RPA3 (Replication protein A3) in Chlorocebus sabaeus [A0A0D9RL03]

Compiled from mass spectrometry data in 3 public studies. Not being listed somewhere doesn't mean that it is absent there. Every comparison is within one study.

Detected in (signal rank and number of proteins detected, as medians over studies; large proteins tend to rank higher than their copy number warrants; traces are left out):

• COS-7 cells — #1100 of 7900 (1 study)
• Vero E6 cells (Chlorocebus sabaeus with Severe acute respiratory syndrome coronavirus 2) — #1400 of 5300 (2 studies, 890 to 1800)
• Vero E6 cells — #1800 of 6100 (1 study)